**FDPS (Farnesyl diphosphate synthase) in Canis lupus [A0A5F4C9Q6]**

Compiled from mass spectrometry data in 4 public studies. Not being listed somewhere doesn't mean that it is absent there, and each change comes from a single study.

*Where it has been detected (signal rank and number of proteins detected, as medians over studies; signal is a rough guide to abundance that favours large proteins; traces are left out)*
SI-6 cells (Canis lupus familiaris with Influenza A virus)  #440 of 1300 (1 study)
MDCK cells (Canis lupus familiaris with Influenza A virus)  #500 of 1300 (1 study)
endothelial colony-forming cells  #2200 of 7200 (1 study)

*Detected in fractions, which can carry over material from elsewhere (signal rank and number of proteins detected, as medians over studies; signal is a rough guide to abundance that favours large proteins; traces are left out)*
dog uterine stromal cells, extracellular vesicles  #610 of 2200 (1 study)
ileum, mucus  #850 of 3100 (1 study)